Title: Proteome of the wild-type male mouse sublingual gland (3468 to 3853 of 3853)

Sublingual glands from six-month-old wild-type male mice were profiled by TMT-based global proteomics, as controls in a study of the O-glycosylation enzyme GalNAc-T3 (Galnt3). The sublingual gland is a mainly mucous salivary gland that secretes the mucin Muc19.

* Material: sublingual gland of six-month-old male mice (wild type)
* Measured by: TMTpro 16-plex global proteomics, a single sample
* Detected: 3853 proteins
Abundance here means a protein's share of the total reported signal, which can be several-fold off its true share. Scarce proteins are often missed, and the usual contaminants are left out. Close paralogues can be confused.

3468. Hopx Homeodomain-only protein  8.8 ppm
3469. Ifih1 Interferon-induced helicase C domain-containing protein 1  8.8 ppm
3470. Anapc4 Anaphase-promoting complex subunit 4  8.8 ppm
3471. Thoc6 THO complex subunit 6 homolog  8.8 ppm
3472. Ccny Cyclin-Y  8.8 ppm
3473. Mocs3 Adenylyltransferase and sulfurtransferase MOCS3  8.8 ppm
3474. Lsr Lipolysis-stimulated lipoprotein receptor  8.8 ppm
3475. Vac14 Protein VAC14 homolog  8.7 ppm
3476. Uck2 Uridine-cytidine kinase 2  8.7 ppm
3477. Meis2 Homeobox protein Meis2  8.7 ppm
3478. H2-Eb1 H-2 class II histocompatibility antigen, I-A beta chain  8.7 ppm
3479. Exosc6 Exosome complex component MTR3  8.7 ppm
3480. Tmem126a Transmembrane protein 126A  8.6 ppm
3481. Pofut1 GDP-fucose protein O-fucosyltransferase 1  8.6 ppm
3482. Ilkap Integrin-linked kinase-associated serine/threonine phosphatase 2C  8.6 ppm
3483. Qrich1 Transcriptional regulator QRICH1  8.5 ppm
3484. Il16 Pro-interleukin-16  8.5 ppm
3485. Ash2l Set1/Ash2 histone methyltransferase complex subunit ASH2  8.5 ppm
3486. Polr2h DNA-directed RNA polymerases I, II, and III subunit RPABC3  8.5 ppm
3487. Atrx Transcriptional regulator ATRX  8.5 ppm
3488. Trmt2a tRNA (uracil-5-)-methyltransferase homolog A  8.5 ppm
3489. Tubg1 Tubulin gamma-1 chain  8.5 ppm
3490. Acsm3 Acyl-coenzyme A synthetase ACSM3, mitochondrial  8.4 ppm
3491. Ube2o (E3-independent) E2 ubiquitin-conjugating enzyme UBE2O  8.4 ppm
3492. Hspa12a Heat shock 70 kDa protein 12A  8.4 ppm
3493. Rnf2 E3 ubiquitin-protein ligase RING2  8.4 ppm
3494. Txndc9 Thioredoxin domain-containing protein 9  8.3 ppm
3495. Srpk2 SRSF protein kinase 2  8.3 ppm
3496. Ppp1r9b Neurabin-2  8.3 ppm
3497. Dtd2 D-aminoacyl-tRNA deacylase 2  8.2 ppm
3498. Zfr Zinc finger RNA-binding protein  8.2 ppm
3499. Minpp1 Multiple inositol polyphosphate phosphatase 1  8.2 ppm
3500. Cc2d1a Coiled-coil and C2 domain-containing protein 1A  8.2 ppm
3501. Arl5a ADP-ribosylation factor-like protein 5A  8.2 ppm
3502. Sh3kbp1 SH3 domain-containing kinase-binding protein 1  8.2 ppm
3503. Gtf2e1 General transcription factor IIE subunit 1  8.2 ppm
3504. Plpp3 Phospholipid phosphatase 3  8.2 ppm
3505. Pkn2 Serine/threonine-protein kinase N2  8.2 ppm
3506. Reps2 RalBP1-associated Eps domain-containing protein 2  8.2 ppm
3507. Ube2j1 Ubiquitin-conjugating enzyme E2 J1  8.2 ppm
3508. Clec3b Tetranectin  8.1 ppm
3509. Q9D7E4 UPF0449 protein C19orf25 homolog  8.1 ppm
3510. Ly6c1 Lymphocyte antigen 6C1  8.1 ppm
3511. Osgep tRNA N6-adenosine threonylcarbamoyltransferase  8.1 ppm
3512. Ppp6r2 Serine/threonine-protein phosphatase 6 regulatory subunit 2  8.1 ppm
3513. Ciao1 Probable cytosolic iron-sulfur protein assembly protein CIAO1  8.1 ppm
3514. Isy1 Pre-mRNA-splicing factor ISY1 homolog  8.1 ppm
3515. Eif4g3 Eukaryotic translation initiation factor 4 gamma 3  8.1 ppm
3516. Rapgef3 Rap guanine nucleotide exchange factor 3  8.1 ppm
3517. Naaa N-acylethanolamine-hydrolyzing acid amidase  8 ppm
3518. Mrpl13 Large ribosomal subunit protein uL13m  8 ppm
3519. Hspbp1 Hsp70-binding protein 1  8 ppm
3520. Pak1ip1 p21-activated protein kinase-interacting protein 1  8 ppm
3521. Zbtb20 Zinc finger and BTB domain-containing protein 20  8 ppm
3522. Hars2 Histidine--tRNA ligase, mitochondrial  8 ppm
3523. Myrip Rab effector MyRIP  7.9 ppm
3524. Nrbp2 Nuclear receptor-binding protein 2  7.9 ppm
3525. Paf1 RNA polymerase II-associated factor 1 homolog  7.9 ppm
3526. Mtr Methionine synthase  7.9 ppm
3527. Serpina3n Serine protease inhibitor A3N  7.9 ppm
3528. Polr2f DNA-directed RNA polymerases I, II, and III subunit RPABC2  7.9 ppm
3529. Znf598 E3 ubiquitin-protein ligase ZNF598  7.9 ppm
3530. Nop2 28S rRNA (cytosine-C(5))-methyltransferase  7.9 ppm
3531. Ctss Cathepsin S  7.9 ppm
3532. Pdcl3 Phosducin-like protein 3  7.9 ppm
3533. Wnk2 Serine/threonine-protein kinase WNK2  7.9 ppm
3534. Atxn2 Ataxin-2  7.8 ppm
3535. Ugdh UDP-glucose 6-dehydrogenase  7.8 ppm
3536. Mrpl9 Large ribosomal subunit protein bL9m  7.8 ppm
3537. Rfesd Rieske domain-containing protein  7.8 ppm
3538. Ca13 Carbonic anhydrase 13  7.8 ppm
3539. Lamtor5 Ragulator complex protein LAMTOR5  7.8 ppm
3540. L3hypdh Trans-L-3-hydroxyproline dehydratase  7.8 ppm
3541. Chl1 Neural cell adhesion molecule L1-like protein  7.7 ppm
3542. Apba3 Amyloid-beta A4 precursor protein-binding family A member 3  7.7 ppm
3543. Dbh Dopamine beta-hydroxylase  7.7 ppm
3544. Nudt12 NAD-capped RNA hydrolase NUDT12  7.7 ppm
3545. Septin4 Septin-4  7.7 ppm
3546. Tssc4 U5 small nuclear ribonucleoprotein TSSC4  7.6 ppm
3547. Snx4 Sorting nexin-4  7.6 ppm
3548. Nbeal2 Neurobeachin-like protein 2  7.6 ppm
3549. Ftl1 Ferritin light chain 1  7.6 ppm
3550. Vma22 Vacuolar ATPase assembly protein VMA22  7.6 ppm
3551. Exosc8 Exosome complex component RRP43  7.6 ppm
3552. Eif2ak3 Eukaryotic translation initiation factor 2-alpha kinase 3  7.6 ppm
3553. Hdhd5 Haloacid dehalogenase-like hydrolase domain-containing 5  7.6 ppm
3554. Agap3 Arf-GAP with GTPase, ANK repeat and PH domain-containing protein 3  7.5 ppm
3555. Tsen34 tRNA-splicing endonuclease subunit Sen34  7.5 ppm
3556. Bsnd Barttin  7.5 ppm
3557. Ripk1 Receptor-interacting serine/threonine-protein kinase 1  7.4 ppm
3558. Capn5 Calpain-5  7.4 ppm
3559. Ecm1 Extracellular matrix protein 1  7.4 ppm
3560. Emilin1 EMILIN-1  7.4 ppm
3561. Lamtor2 Ragulator complex protein LAMTOR2  7.3 ppm
3562. C8b Complement component C8 beta chain  7.3 ppm
3563. Gorab RAB6-interacting golgin  7.3 ppm
3564. Ppig Peptidyl-prolyl cis-trans isomerase G  7.3 ppm
3565. Pdpk1 3-phosphoinositide-dependent protein kinase 1  7.3 ppm
3566. Phkg2 Phosphorylase b kinase gamma catalytic chain, liver/testis isoform  7.3 ppm
3567. Strbp Spermatid perinuclear RNA-binding protein  7.2 ppm
3568. Rrs1 Ribosome biogenesis regulatory protein homolog  7.1 ppm
3569. Atxn7l3b Ataxin-7-like protein 3B  7.1 ppm
3570. Mrpl23 Large ribosomal subunit protein uL23m  7.1 ppm
3571. Wdr12 Ribosome biogenesis protein WDR12  7.1 ppm
3572. Cstf3 Cleavage stimulation factor subunit 3  7.1 ppm
3573. Tradd Tumor necrosis factor receptor type 1-associated DEATH domain protein  7.1 ppm
3574. Herc4 Probable E3 ubiquitin-protein ligase HERC4  7.1 ppm
3575. Edc3 Enhancer of mRNA-decapping protein 3  7 ppm
3576. Abcb6 ATP-binding cassette sub-family B member 6  7 ppm
3577. Tbl3 Transducin beta-like protein 3  7 ppm
3578. Mta1 Metastasis-associated protein MTA1  7 ppm
3579. Abhd5 1-acylglycerol-3-phosphate O-acyltransferase ABHD5  7 ppm
3580. Abca9 ATP-binding cassette sub-family A member 9  7 ppm
3581. Mrpl24 Large ribosomal subunit protein uL24m  7 ppm
3582. Ubr5 E3 ubiquitin-protein ligase UBR5  7 ppm
3583. Spint1 Kunitz-type protease inhibitor 1  6.9 ppm
3584. Rnf213 E3 ubiquitin-protein ligase RNF213  6.9 ppm
3585. Cdkn2c Cyclin-dependent kinase 4 inhibitor C  6.9 ppm
3586. Kiaa0513 Uncharacterized protein KIAA0513  6.9 ppm
3587. Rcn3 Reticulocalbin-3  6.9 ppm
3588. Uckl1 Uridine-cytidine kinase-like 1  6.8 ppm
3589. Brd2 Bromodomain-containing protein 2  6.8 ppm
3590. Polr2a DNA-directed RNA polymerase II subunit RPB1  6.8 ppm
3591. Xpnpep3 Xaa-Pro aminopeptidase 3  6.8 ppm
3592. Ifi211 Interferon-activable protein 211  6.8 ppm
3593. Aaas Aladin  6.8 ppm
3594. Ptprk Receptor-type tyrosine-protein phosphatase kappa  6.8 ppm
3595. RtcA RNA 3'-terminal phosphate cyclase  6.8 ppm
3596. Nudcd3 NudC domain-containing protein 3  6.8 ppm
3597. Ncam1 Neural cell adhesion molecule 1  6.8 ppm
3598. Ints3 Integrator complex subunit 3  6.8 ppm
3599. Akap13 A-kinase anchor protein 13  6.7 ppm
3600. Bin3 Bridging integrator 3  6.7 ppm
3601. Eepd1 Endonuclease/exonuclease/phosphatase family domain-containing protein 1  6.7 ppm
3602. Psen1 Presenilin-1  6.7 ppm
3603. Arih2 E3 ubiquitin-protein ligase ARIH2  6.7 ppm
3604. Cdc42ep4 Cdc42 effector protein 4  6.6 ppm
3605. Krtcap3 Keratinocyte-associated protein 3  6.6 ppm
3606. Sft2d2 Vesicle transport protein SFT2B  6.6 ppm
3607. Pon1 Serum paraoxonase/arylesterase 1  6.6 ppm
3608. Dmxl2 DmX-like protein 2  6.5 ppm
3609. Praf2 PRA1 family protein 2  6.5 ppm
3610. Lpin1 Phosphatidate phosphatase LPIN1  6.4 ppm
3611. Mrpl38 Large ribosomal subunit protein mL38  6.4 ppm
3612. Man1a1 Mannosyl-oligosaccharide 1,2-alpha-mannosidase IA  6.4 ppm
3613. Sp110 Sp110 nuclear body protein  6.4 ppm
3614. Rbsn Rabenosyn-5  6.4 ppm
3615. Micu2 Calcium uptake protein 2, mitochondrial  6.4 ppm
3616. Mtmr3 Phosphatidylinositol-3,5-bisphosphate 3-phosphatase MTMR3  6.3 ppm
3617. Itm2b Integral membrane protein 2B  6.3 ppm
3618. Nek7 Serine/threonine-protein kinase Nek7  6.3 ppm
3619. Lyar Cell growth-regulating nucleolar protein  6.3 ppm
3620. Trim21 E3 ubiquitin-protein ligase TRIM21  6.3 ppm
3621. Dctn5 Dynactin subunit 5  6.3 ppm
3622. P01649 Ig kappa chain V-V regions  6.3 ppm
3623. Mtif2 Translation initiation factor IF-2, mitochondrial  6.3 ppm
3624. Scaf4 SR-related and CTD-associated factor 4  6.2 ppm
3625. Chkb Choline/ethanolamine kinase  6.2 ppm
3626. Serhl Serine hydrolase-like protein  6.2 ppm
3627. Ift20 Intraflagellar transport protein 20 homolog  6.2 ppm
3628. Nfx1 Transcriptional repressor NF-X1  6.2 ppm
3629. Dennd3 DENN domain-containing protein 3  6.1 ppm
3630. Ints11 Integrator complex subunit 11  6.1 ppm
3631. Mrpl22 Large ribosomal subunit protein uL22m  6 ppm
3632. Zfand2b AN1-type zinc finger protein 2B  6 ppm
3633. Pank4 4'-phosphopantetheine phosphatase  6 ppm
3634. Mon1a Vacuolar fusion protein MON1 homolog A  6 ppm
3635. Mup5 Major urinary protein 5  6 ppm
3636. Rsl1d1 Ribosomal L1 domain-containing protein 1  5.9 ppm
3637. Ralgapb Ral GTPase-activating protein subunit beta  5.9 ppm
3638. Aqr RNA helicase aquarius  5.9 ppm
3639. Tsc22d4 TSC22 domain family protein 4  5.9 ppm
3640. Cobl Protein cordon-bleu  5.9 ppm
3641. Sh3bp4 SH3 domain-binding protein 4  5.8 ppm
3642. Trim65 E3 ubiquitin-protein ligase TRIM65  5.8 ppm
3643. Trip12 E3 ubiquitin-protein ligase TRIP12  5.8 ppm
3644. Stk4 Serine/threonine-protein kinase 4  5.8 ppm
3645. Man2b2 Epididymis-specific alpha-mannosidase  5.8 ppm
3646. Lemd2 LEM domain-containing protein 2  5.8 ppm
3647. Ap1g2 AP-1 complex subunit gamma-like 2  5.8 ppm
3648. Slc6a2 Sodium-dependent noradrenaline transporter  5.7 ppm
3649. Mif4gd MIF4G domain-containing protein  5.7 ppm
3650. Ppt2 Lysosomal thioesterase PPT2  5.7 ppm
3651. Atp1a2 Sodium/potassium-transporting ATPase subunit alpha-2  5.7 ppm
3652. Msh2 DNA mismatch repair protein Msh2  5.7 ppm
3653. Pqbp1 Polyglutamine-binding protein 1  5.7 ppm
3654. Zc3h14 Zinc finger CCCH domain-containing protein 14  5.7 ppm
3655. Borcs7 BLOC-1-related complex subunit 7  5.7 ppm
3656. Map1s Microtubule-associated protein 1S  5.7 ppm
3657. Runx2 Runt-related transcription factor 2  5.6 ppm
3658. Pex5 Peroxisomal targeting signal 1 receptor  5.6 ppm
3659. Sars2 Serine--tRNA ligase, mitochondrial  5.6 ppm
3660. Plekha6 Pleckstrin homology domain-containing family A member 6  5.6 ppm
3661. Palm Paralemmin-1  5.6 ppm
3662. Xrcc1 DNA repair protein XRCC1  5.6 ppm
3663. Rnf31 E3 ubiquitin-protein ligase RNF31  5.6 ppm
3664. Irf3 Interferon regulatory factor 3  5.5 ppm
3665. Msh6 DNA mismatch repair protein Msh6  5.5 ppm
3666. Mbd3 Methyl-CpG-binding domain protein 3  5.5 ppm
3667. Cep170b Centrosomal protein of 170 kDa protein B  5.5 ppm
3668. Chil3 Chitinase-like protein 3  5.5 ppm
3669. Dhrs3 Short-chain dehydrogenase/reductase 3  5.5 ppm
3670. Tomm7 Mitochondrial import receptor subunit TOM7 homolog  5.5 ppm
3671. Stxbp1 Syntaxin-binding protein 1  5.4 ppm
3672. Q9CYI0 Protein Njmu-R1  5.4 ppm
3673. Man1a2 Mannosyl-oligosaccharide 1,2-alpha-mannosidase IB  5.4 ppm
3674. Nr3c1 Glucocorticoid receptor  5.3 ppm
3675. Nfkb2 Nuclear factor NF-kappa-B p100 subunit  5.3 ppm
3676. Clec2d C-type lectin domain family 2 member D  5.3 ppm
3677. Usp46 Ubiquitin carboxyl-terminal hydrolase 46  5.3 ppm
3678. Parp4 Protein mono-ADP-ribosyltransferase PARP4  5.3 ppm
3679. Nin Ninein  5.2 ppm
3680. Mrpl45 Large ribosomal subunit protein mL45  5.2 ppm
3681. Maco1 Macoilin  5.2 ppm
3682. Atp2b4 Plasma membrane calcium-transporting ATPase 4  5.2 ppm
3683. Agps Alkyldihydroxyacetonephosphate synthase, peroxisomal  5.2 ppm
3684. Bltp3b Bridge-like lipid transfer protein family member 3B  5.2 ppm
3685. Exoc7 Exocyst complex component 7  5.2 ppm
3686. Snta1 Alpha-1-syntrophin  5.1 ppm
3687. Spg7 Mitochondrial inner membrane m-AAA protease component paraplegin  5.1 ppm
3688. Shc1 SHC-transforming protein 1  5.1 ppm
3689. Ndufaf4 NADH dehydrogenase [ubiquinone] 1 alpha subcomplex assembly factor 4  5.1 ppm
3690. Cybb NADPH oxidase 2  5.1 ppm
3691. Usf1 Upstream stimulatory factor 1  5.1 ppm
3692. Slc35c2 Solute carrier family 35 member C2  5.1 ppm
3693. Slc43a1 Large neutral amino acids transporter small subunit 3  5.1 ppm
3694. Gigyf2 GRB10-interacting GYF protein 2  5.1 ppm
3695. Brcc3 Lys-63-specific deubiquitinase BRCC36  5 ppm
3696. Ccdc134 Coiled-coil domain-containing protein 134  5 ppm
3697. Serf2 Small EDRK-rich factor 2  5 ppm
3698. Myh10 Myosin-10  5 ppm
3699. Wwp2 NEDD4-like E3 ubiquitin-protein ligase WWP2  4.9 ppm
3700. Hdac10 Polyamine deacetylase HDAC10  4.9 ppm
3701. Gtf2f2 General transcription factor IIF subunit 2  4.9 ppm
3702. Prrc2a Protein PRRC2A  4.9 ppm
3703. Ighmbp2 DNA-binding protein SMUBP-2  4.9 ppm
3704. Fhip1a FHF complex subunit HOOK-interacting protein 1A  4.9 ppm
3705. Mbl2 Mannose-binding protein C  4.8 ppm
3706. Ascc1 Activating signal cointegrator 1 complex subunit 1  4.8 ppm
3707. Pi4k2a Phosphatidylinositol 4-kinase type 2-alpha  4.8 ppm
3708. Exosc3 Exosome complex component RRP40  4.8 ppm
3709. Dhdh Trans-1,2-dihydrobenzene-1,2-diol dehydrogenase  4.7 ppm
3710. Wfdc2 WAP four-disulfide core domain protein 2  4.7 ppm
3711. Kpna4 Importin subunit alpha-3  4.7 ppm
3712. Cryab Alpha-crystallin B chain  4.7 ppm
3713. Ptk2b Protein-tyrosine kinase 2-beta  4.7 ppm
3714. Tapt1 Transmembrane anterior posterior transformation protein 1  4.7 ppm
3715. Hectd3 E3 ubiquitin-protein ligase HECTD3  4.7 ppm
3716. Gtf3c1 General transcription factor 3C polypeptide 1  4.6 ppm
3717. Clec10a C-type lectin domain family 10 member A  4.6 ppm
3718. Limch1 LIM and calponin homology domains-containing protein 1  4.6 ppm
3719. Rfc4 Replication factor C subunit 4  4.6 ppm
3720. Q5EBG8 Uncharacterized protein C1orf50 homolog  4.6 ppm
3721. Endod1 Endonuclease domain-containing 1 protein  4.6 ppm
3722. Pus7 Pseudouridylate synthase 7 homolog  4.6 ppm
3723. Nrbf2 Nuclear receptor-binding factor 2  4.6 ppm
3724. Rbm12 RNA-binding protein 12  4.5 ppm
3725. Pard6b Partitioning defective 6 homolog beta  4.5 ppm
3726. Rfx1 MHC class II regulatory factor RFX1  4.5 ppm
3727. Mios GATOR2 complex protein MIOS  4.5 ppm
3728. Mblac2 Acyl-coenzyme A thioesterase MBLAC2  4.4 ppm
3729. Slc4a7 Sodium bicarbonate cotransporter 3  4.4 ppm
3730. Trip4 Activating signal cointegrator 1  4.4 ppm
3731. Plxdc2 Plexin domain-containing protein 2  4.4 ppm
3732. Tex2 Testis-expressed protein 2  4.3 ppm
3733. Ascc2 Activating signal cointegrator 1 complex subunit 2  4.3 ppm
3734. Pir Pirin  4.3 ppm
3735. Acox3 Peroxisomal acyl-coenzyme A oxidase 3  4.3 ppm
3736. Mrps35 Small ribosomal subunit protein mS35  4.3 ppm
3737. Sptlc2 Serine palmitoyltransferase 2  4.3 ppm
3738. Pbrm1 Protein polybromo-1  4.2 ppm
3739. Rwdd1 RWD domain-containing protein 1  4.2 ppm
3740. Baz1b Tyrosine-protein kinase BAZ1B  4.2 ppm
3741. Ddx47 Probable ATP-dependent RNA helicase DDX47  4.2 ppm
3742. Stat2 Signal transducer and activator of transcription 2  4.2 ppm
3743. Tamm41 Phosphatidate cytidylyltransferase, mitochondrial  4.2 ppm
3744. Agpat2 1-acyl-sn-glycerol-3-phosphate acyltransferase beta  4.2 ppm
3745. Hypk Huntingtin-interacting protein K  4.1 ppm
3746. Exoc6b Exocyst complex component 6B  4.1 ppm
3747. Snx16 Sorting nexin-16  4.1 ppm
3748. Ubr1 E3 ubiquitin-protein ligase UBR1  4.1 ppm
3749. Rfc1 Replication factor C subunit 1  4.1 ppm
3750. Cox15 Heme A synthase COX15  4.1 ppm
3751. Sms Spermine synthase  4 ppm
3752. Commd10 COMM domain-containing protein 10  4 ppm
3753. Rbm27 RNA-binding protein 27  4 ppm
3754. Cnot9 CCR4-NOT transcription complex subunit 9  3.9 ppm
3755. Mocs2 Molybdopterin synthase sulfur carrier subunit  3.9 ppm
3756. Plek Pleckstrin  3.9 ppm
3757. Slit2 Slit homolog 2 protein  3.9 ppm
3758. Eif2b1 Translation initiation factor eIF2B subunit alpha  3.9 ppm
3759. Srbd1 S1 RNA-binding domain-containing protein 1  3.9 ppm
3760. Evpl Envoplakin  3.8 ppm
3761. Lsm14b Protein LSM14 homolog B  3.8 ppm
3762. Grsf1 G-rich sequence factor 1  3.8 ppm
3763. Maip1 m-AAA protease-interacting protein 1, mitochondrial  3.8 ppm
3764. Dennd2d DENN domain-containing protein 2D  3.8 ppm
3765. Pld1 Phospholipase D1  3.7 ppm
3766. Atp11a Phospholipid-transporting ATPase IH  3.7 ppm
3767. Fermt3 Fermitin family homolog 3  3.7 ppm
3768. Hdgfl3 Hepatoma-derived growth factor-related protein 3  3.7 ppm
3769. Tma16 Translation machinery-associated protein 16  3.7 ppm
3770. Mocs1 Molybdenum cofactor biosynthesis protein 1  3.6 ppm
3771. Mrto4 mRNA turnover protein 4 homolog  3.6 ppm
3772. Rragb Ras-related GTP-binding protein B  3.6 ppm
3773. Rhot2 Mitochondrial Rho GTPase 2  3.6 ppm
3774. Clpb Mitochondrial disaggregase  3.6 ppm
3775. Ikbkb Inhibitor of nuclear factor kappa-B kinase subunit beta  3.5 ppm
3776. Dpp9 Dipeptidyl peptidase 9  3.5 ppm
3777. Bop1 Ribosome biogenesis protein BOP1  3.5 ppm
3778. Arhgap45 Rho GTPase-activating protein 45  3.5 ppm
3779. Large2 Xylosyl- and glucuronyltransferase LARGE2  3.5 ppm
3780. Caskin2 Caskin-2  3.5 ppm
3781. Irf2bp1 Interferon regulatory factor 2-binding protein 1  3.4 ppm
3782. Mcm3 DNA replication licensing factor MCM3  3.4 ppm
3783. Lancl2 LanC-like protein 2  3.4 ppm
3784. Lrch4 Leucine-rich repeat and calponin homology domain-containing protein 4  3.4 ppm
3785. Cul4b Cullin-4B  3.3 ppm
3786. Nup188 Nucleoporin NUP188  3.3 ppm
3787. Snap47 Synaptosomal-associated protein 47  3.3 ppm
3788. Vav2 Guanine nucleotide exchange factor VAV2  3.3 ppm
3789. Ints4 Integrator complex subunit 4  3.3 ppm
3790. Tbce Tubulin-specific chaperone E  3.1 ppm
3791. Ggt5 Glutathione hydrolase 5 proenzyme  3.1 ppm
3792. Kdm3b Lysine-specific demethylase 3B  3 ppm
3793. Zdhhc13 Palmitoyltransferase ZDHHC13  3 ppm
3794. Rrp12 RRP12-like protein  2.9 ppm
3795. Slfn5 Schlafen family member 5  2.9 ppm
3796. Atp6ap1 V-type proton ATPase subunit S1  2.9 ppm
3797. Rab3ip Rab-3A-interacting protein  2.8 ppm
3798. Kcnma1 Calcium-activated potassium channel subunit alpha-1  2.7 ppm
3799. Slc12a7 Solute carrier family 12 member 7  2.7 ppm
3800. Coq8b Atypical kinase COQ8B, mitochondrial  2.7 ppm
3801. Pptc7 Protein phosphatase PTC7 homolog  2.6 ppm
3802. Retreg2 Reticulophagy regulator 2  2.6 ppm
3803. Pgcka1 PDCD10 and GCKIII kinases-associated protein 1  2.6 ppm
3804. Tubgcp3 Gamma-tubulin complex component 3  2.6 ppm
3805. Pik3c3 Phosphatidylinositol 3-kinase catalytic subunit type 3  2.6 ppm
3806. Trappc10 Trafficking protein particle complex subunit 10  2.5 ppm
3807. Mvk Mevalonate kinase  2.5 ppm
3808. Ttc7b Tetratricopeptide repeat protein 7B  2.5 ppm
3809. Ctcf Transcriptional repressor CTCF  2.5 ppm
3810. Nt5dc3 5'-nucleotidase domain-containing protein 3  2.4 ppm
3811. Ppip5k2 Inositol hexakisphosphate and diphosphoinositol-pentakisphosphate kinase 2  2.4 ppm
3812. Dnttip2 Deoxynucleotidyltransferase terminal-interacting protein 2  2.3 ppm
3813. Znf638 Zinc finger protein 638  2.3 ppm
3814. Plekho2 Pleckstrin homology domain-containing family O member 2  2.3 ppm
3815. Tsc1 Hamartin  2.3 ppm
3816. Nos1 Nitric oxide synthase 1  2.3 ppm
3817. Ca8 Carbonic anhydrase-related protein  2.1 ppm
3818. Trmt6 tRNA (adenine(58)-N(1))-methyltransferase non-catalytic subunit TRM6  2.1 ppm
3819. Afg3l1 Mitochondrial inner membrane m-AAA protease component AFG3L1  2.1 ppm
3820. Ctu2 Cytoplasmic tRNA 2-thiolation protein 2  2.1 ppm
3821. Trim32 E3 ubiquitin-protein ligase TRIM32  2 ppm
3822. Ubl7 Ubiquitin-like protein 7  1.9 ppm
3823. Smg1 Serine/threonine-protein kinase SMG1  1.9 ppm
3824. Aox3 Aldehyde oxidase 3  1.9 ppm
3825. Dock9 Dedicator of cytokinesis protein 9  1.9 ppm
3826. Gjb1 Gap junction beta-1 protein  1.9 ppm
3827. Arih1 E3 ubiquitin-protein ligase ARIH1  1.9 ppm
3828. Armc1 Armadillo repeat-containing protein 1  1.9 ppm
3829. Mettl13 eEF1A lysine and N-terminal methyltransferase  1.8 ppm
3830. Ppie Peptidyl-prolyl cis-trans isomerase E  1.7 ppm
3831. Myo1g Unconventional myosin-Ig  1.7 ppm
3832. Mtfr1l Mitochondrial fission regulator 1-like  1.7 ppm
3833. Ugt1a2 UDP-glucuronosyltransferase 1-2  1.7 ppm
3834. Lrrc26 Leucine-rich repeat-containing protein 26  1.7 ppm
3835. Rars2 Probable arginine--tRNA ligase, mitochondrial  1.6 ppm
3836. Rpp30 Ribonuclease P protein subunit p30  1.6 ppm
3837. Anapc7 Anaphase-promoting complex subunit 7  1.5 ppm
3838. Lmbrd1 Lysosomal cobalamin transport escort protein LMBD1  1.5 ppm
3839. Hmg20a High mobility group protein 20A  1.4 ppm
3840. R3hcc1 R3H and coiled-coil domain-containing protein 1  1.3 ppm
3841. Agpat1 1-acyl-sn-glycerol-3-phosphate acyltransferase alpha  1.2 ppm
3842. Map7d1 MAP7 domain-containing protein 1  1.2 ppm
3843. Crppa D-ribitol-5-phosphate cytidylyltransferase  1.2 ppm
3844. Clns1a Methylosome subunit pICln  1.2 ppm
3845. Mmp2 72 kDa type IV collagenase  1.1 ppm
3846. Trmu Mitochondrial tRNA-specific 2-thiouridylase 1  1 ppm
3847. Aar2 Protein AAR2 homolog  1 ppm
3848. Gtpbp3 5-taurinomethyluridine-[tRNA] synthase subunit GTPB3, mitochondrial  0.94 ppm
3849. Ppp1r21 Protein phosphatase 1 regulatory subunit 21  0.68 ppm
3850. Setd7 Histone-lysine N-methyltransferase SETD7  0.6 ppm
3851. Cfap20 Cilia- and flagella-associated protein 20  0.52 ppm
3852. Stat6 Signal transducer and transcription activator 6  0.5 ppm
3853. Lamb3 Laminin subunit beta-3  0.33 ppm